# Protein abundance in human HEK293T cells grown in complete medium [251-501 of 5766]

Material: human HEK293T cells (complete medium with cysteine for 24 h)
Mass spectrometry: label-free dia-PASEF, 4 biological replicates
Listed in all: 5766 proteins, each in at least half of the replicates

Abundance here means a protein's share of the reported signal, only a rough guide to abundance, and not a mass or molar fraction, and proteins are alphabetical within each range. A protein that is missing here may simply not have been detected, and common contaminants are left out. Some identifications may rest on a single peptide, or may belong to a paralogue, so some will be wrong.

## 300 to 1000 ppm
ACIN1, Apoptotic chromatin condensation inducer in the nucleus
ACTB, Actin, cytoplasmic 1
ACTN4, Alpha-actinin-4
AHCY, Adenosylhomocysteinase
AHNAK, Neuroblast differentiation-associated protein AHNAK
AK2, Adenylate kinase 2, mitochondrial
ANP32B, Acidic leucine-rich nuclear phosphoprotein 32 family member B
ATOX1, Copper transport protein ATOX1
ATP5F1A, ATP synthase F(1) complex subunit alpha, mitochondrial
ATP5PF, ATP synthase peripheral stalk subunit F6, mitochondrial
ATP6V1G1, V-type proton ATPase subunit G 1
ATXN2L, Ataxin-2-like protein
ATXN7L3B, Ataxin-7-like protein 3B
BCAS2, Pre-mRNA-splicing factor SPF27
BCLAF1, Bcl-2-associated transcription factor 1
BTF3L4, Transcription factor BTF3 homolog 4
BUB3, Mitotic checkpoint protein BUB3
C11orf98, Uncharacterized protein C11orf98
CA2, Carbonic anhydrase 2
CALCOCO1, Calcium-binding and coiled-coil domain-containing protein 1
CARHSP1, Calcium-regulated heat-stable protein 1
CCDC124, Coiled-coil domain-containing protein 124
CCDC43, Coiled-coil domain-containing protein 43
CCDC86, Coiled-coil domain-containing protein 86
CCT8, T-complex protein 1 subunit theta
CD2BP2, CD2 antigen cytoplasmic tail-binding protein 2
CDKN2A, Cyclin-dependent kinase inhibitor 2A
CFDP1, Craniofacial development protein 1
CHCHD10, Coiled-coil-helix-coiled-coil-helix domain-containing protein 10, mitochondrial
CHCHD4, Mitochondrial intermembrane space import and assembly protein 40
CHMP4B, Charged multivesicular body protein 4b
CHMP5, Charged multivesicular body protein 5
CIAPIN1, Anamorsin
CLTB, Clathrin light chain B
CMC1, COX assembly mitochondrial protein homolog
CNOT4, CCR4-NOT transcription complex subunit 4
COA4, Cytochrome c oxidase assembly factor 4 homolog, mitochondrial
COX17, Cytochrome c oxidase copper chaperone
CPSF6, Cleavage and polyadenylation specificity factor subunit 6
CSTF2T, Cleavage stimulation factor subunit 2 tau variant
CTTN, Src substrate cortactin
CUTA, Protein CutA
DBN1, Drebrin
DBNL, Drebrin-like protein
DCTPP1, dCTP pyrophosphatase 1
DDX21, Nucleolar RNA helicase 2
DEK, Protein DEK
DFFA, DNA fragmentation factor subunit alpha
DR1, Protein Dr1
DYNLRB1, Dynein light chain roadblock-type 1
ECE1, Endothelin-converting enzyme 1
EEF2, Elongation factor 2
EIF1B, Eukaryotic translation initiation factor 1b
EIF3A, Eukaryotic translation initiation factor 3 subunit A
EIF3G, Eukaryotic translation initiation factor 3 subunit G
EIF3J, Eukaryotic translation initiation factor 3 subunit J
EIF4B, Eukaryotic translation initiation factor 4B
EIF4EBP1, Eukaryotic translation initiation factor 4E-binding protein 1
EIF4G1, Eukaryotic translation initiation factor 4 gamma 1
ELOB, Elongin-B
ENAH, Protein enabled homolog
ENSA, Alpha-endosulfine
EZR, Ezrin
FAF2, FAS-associated factor 2
FAM136A, Protein FAM136A
FIP1L1, Pre-mRNA 3'-end-processing factor FIP1
FLNA, Filamin-A
FUBP3, Far upstream element-binding protein 3
G3BP1, Ras GTPase-activating protein-binding protein 1
G3BP2, Ras GTPase-activating protein-binding protein 2
GLRX5, Glutaredoxin-related protein 5, mitochondrial
GMFB, Glia maturation factor beta
GMNN, Geminin
GOLGA5, Golgin subfamily A member 5
GRPEL1, GrpE protein homolog 1, mitochondrial
GTF2F1, General transcription factor IIF subunit 1
H3-7, Histone H3-7
HDGFL2, Hepatoma-derived growth factor-related protein 2
HEBP2, Heme-binding protein 2
HMGN1, Non-histone chromosomal protein HMG-14
HMGN5, High mobility group nucleosome-binding domain-containing protein 5
HNRNPL, Heterogeneous nuclear ribonucleoprotein L
HSBP1, Heat shock factor-binding protein 1
HSPB1, Heat shock protein beta-1
HSPH1, Heat shock protein 105 kDa
HYOU1, Hypoxia up-regulated protein 1
HYPK, Huntingtin-interacting protein K
ILF3, Interleukin enhancer-binding factor 3
IRS4, Insulin receptor substrate 4
ISY1, Pre-mRNA-splicing factor ISY1 homolog
ITGA5, Integrin alpha-5
KDM5C, Lysine-specific demethylase 5C
KHDRBS1, KH domain-containing, RNA-binding, signal transduction-associated protein 1
KTN1, Kinectin
LAMP1, Lysosome-associated membrane glycoprotein 1
LAMTOR5, Ragulator complex protein LAMTOR5
LARP1, La-related protein 1
LASP1, LIM and SH3 domain protein 1
LDHA, L-lactate dehydrogenase A chain
LETM1, Mitochondrial proton/calcium exchanger protein
LMNA, Prelamin-A/C
LRRC59, Leucine-rich repeat-containing protein 59
LTV1, Protein LTV1 homolog
LUC7L2, Putative RNA-binding protein Luc7-like 2
MAGI1, Membrane-associated guanylate kinase, WW and PDZ domain-containing protein 1
MARCKS, Myristoylated alanine-rich C-kinase substrate
MARCKSL1, MARCKS-related protein
MATR3, Matrin-3
MCFD2, Multiple coagulation factor deficiency protein 2
MCRIP1, Mapk-regulated corepressor-interacting protein 1
MDH2, Malate dehydrogenase, mitochondrial
MIEN1, Migration and invasion enhancer 1
MKI67, Proliferation marker protein Ki-67
MRFAP1, MORF4 family-associated protein 1
MRPL50, Large ribosomal subunit protein mL50
MTDH, Protein LYRIC
MYCBP, c-Myc-binding protein
NDUFA8, NADH dehydrogenase [ubiquinone] 1 alpha subcomplex subunit 8
NEFM, Neurofilament medium polypeptide
NENF, Neudesin
NHERF1, Na(+)/H(+) exchange regulatory cofactor NHE-RF1
NHP2, H/ACA ribonucleoprotein complex subunit 2
NME2, Nucleoside diphosphate kinase B
NONO, Non-POU domain-containing octamer-binding protein
NSFL1C, NSFL1 cofactor p47
NSMCE2, E3 SUMO-protein ligase NSE2
NUCB2, Nucleobindin-2
NUDT5, ADP-sugar pyrophosphatase
NUMA1, Nuclear mitotic apparatus protein 1
NUP62, Nuclear pore glycoprotein p62
PABPC1, Polyadenylate-binding protein 1
PABPN1, Polyadenylate-binding protein 2
PAFAH1B2, Platelet-activating factor acetylhydrolase IB subunit alpha2
PCBP1, Poly(rC)-binding protein 1
PCBP2, Poly(rC)-binding protein 2
PCMT1, Protein-L-isoaspartate(D-aspartate) O-methyltransferase
PCNP, PEST proteolytic signal-containing nuclear protein
PDIA4, Protein disulfide-isomerase A4
PFDN1, Prefoldin subunit 1
PFDN4, Prefoldin subunit 4
PFDN5, Prefoldin subunit 5
PGAM1, Phosphoglycerate mutase 1
PGK1, Phosphoglycerate kinase 1
PHF5A, PHD finger-like domain-containing protein 5A
PHGDH, D-3-phosphoglycerate dehydrogenase
PIN1, Peptidyl-prolyl cis-trans isomerase NIMA-interacting 1
PIN4, Peptidyl-prolyl cis-trans isomerase NIMA-interacting 4
PNN, Pinin
POLE3, DNA polymerase epsilon subunit 3
POLR1D, DNA-directed RNA polymerases I and III subunit RPAC2
POLR2F, DNA-directed RNA polymerases I, II, and III subunit RPABC2
PPA2, Inorganic pyrophosphatase 2, mitochondrial
PPIE, Peptidyl-prolyl cis-trans isomerase E
PPIF, Peptidyl-prolyl cis-trans isomerase F, mitochondrial
PPM1G, Protein phosphatase 1G
PPP1R14B, Protein phosphatase 1 regulatory subunit 14B
PPP3R1, Calcineurin subunit B type 1
PQBP1, Polyglutamine-binding protein 1
PRDX3, Thioredoxin-dependent peroxide reductase, mitochondrial
PRMT1, Protein arginine N-methyltransferase 1
PRPF40A, Pre-mRNA-processing factor 40 homolog A
PRRC2C, Protein PRRC2C
PSIP1, PC4 and SFRS1-interacting protein
PSMA5, Proteasome subunit alpha type-5
PSMD4, 26S proteasome non-ATPase regulatory subunit 4
PTMS, Parathymosin
PUM1, Pumilio homolog 1
RAD23A, UV excision repair protein RAD23 homolog A
RAD51AP1, RAD51-associated protein 1
RBM14, RNA-binding protein 14
RBM4, RNA-binding protein 4
RBX1, E3 ubiquitin-protein ligase RBX1
RCC1, Regulator of chromosome condensation
RELCH, RAB11-binding protein RELCH
RNF214, RING finger protein 214
RPA3, Replication protein A 14 kDa subunit
RPL17, Large ribosomal subunit protein uL22
RPL23, Large ribosomal subunit protein uL14
RPL24, Large ribosomal subunit protein eL24
RPL34, Large ribosomal subunit protein eL34
RPL36, Large ribosomal subunit protein eL36
RPL36A, Large ribosomal subunit protein eL42
RPS14, Small ribosomal subunit protein uS11
RPS29, Small ribosomal subunit protein uS14
RPSA, Small ribosomal subunit protein uS2
RRBP1, Ribosome-binding protein 1
RRP15, RRP15-like protein
RRS1, Ribosome biogenesis regulatory protein homolog
RTN4, Reticulon-4
S100A11, Protein S100-A11
S100A13, Protein S100-A13
SART1, U4/U6.U5 tri-snRNP-associated protein 1
SCOC, Short coiled-coil protein
SCP2, Sterol carrier protein 2
SEC16A, Protein transport protein Sec16A
SF1, Splicing factor 1
SF3B1, Splicing factor 3B subunit 1
SF3B5, Splicing factor 3B subunit 5
SGTA, Small glutamine-rich tetratricopeptide repeat-containing protein alpha
SH3BGRL, Adapter SH3BGRL
SLIRP, SRA stem-loop-interacting RNA-binding protein, mitochondrial
SMAP, Small acidic protein
SMARCC1, SWI/SNF complex subunit SMARCC1
SMNDC1, Survival of motor neuron-related-splicing factor 30
SNRNP70, U1 small nuclear ribonucleoprotein 70 kDa
SNRPD2, Small nuclear ribonucleoprotein Sm D2
SNRPF, Small nuclear ribonucleoprotein F
SNRPGP15/SNRPG, Putative small nuclear ribonucleoprotein G-like protein 15
SNU13, NHP2-like protein 1
SNW1, SNW domain-containing protein 1
SPTBN1, Spectrin beta chain, non-erythrocytic 1
SRP14, Signal recognition particle 14 kDa protein
SRSF10, Serine/arginine-rich splicing factor 10
SSBP1, Single-stranded DNA-binding protein, mitochondrial
SUB1, Activated RNA polymerase II transcriptional coactivator p15
SUMF2, Inactive C-alpha-formylglycine-generating enzyme 2
SYAP1, Synapse-associated protein 1
TAGLN2, Transgelin-2
TFAM, Transcription factor A, mitochondrial
TIMM10, Mitochondrial import inner membrane translocase subunit Tim10
TIMM8A, Mitochondrial import inner membrane translocase subunit Tim8 A
TIMM9, Mitochondrial import inner membrane translocase subunit Tim9
TMSB15A/TMSB15B/TMSB15C, Thymosin beta-15A
TMSB4X, Thymosin beta-4
TPD52L2, Tumor protein D54
TPR, Nucleoprotein TPR
TRA2A, Transformer-2 protein homolog alpha
TRIM28, Transcription intermediary factor 1-beta
TTC1, Tetratricopeptide repeat protein 1
TUBA4A, Tubulin alpha-4A chain
TUBB4B, Tubulin beta-4B chain
TUBB6, Tubulin beta-6 chain
TXN2, Thioredoxin, mitochondrial
U2AF1, Splicing factor U2AF 35 kDa subunit
UBQLN1, Ubiquilin-1
UBXN1, UBX domain-containing protein 1
UCHL3, Ubiquitin carboxyl-terminal hydrolase isozyme L3
UQCRB, Cytochrome b-c1 complex subunit 7
UQCRFS1, Cytochrome b-c1 complex subunit Rieske, mitochondrial
VBP1, Prefoldin subunit 3
VCL, Vinculin
VCP, Transitional endoplasmic reticulum ATPase
WDR44, WD repeat-containing protein 44
YLPM1, YLP motif-containing protein 1
YTHDF2, YTH domain-containing family protein 2
YWHAB, 14-3-3 protein beta/alpha
YWHAH, 14-3-3 protein eta
YWHAQ, 14-3-3 protein theta
ZNF207, BUB3-interacting and GLEBS motif-containing protein ZNF207
ZNRD2, Protein ZNRD2
ZRANB2, Zinc finger Ran-binding domain-containing protein 2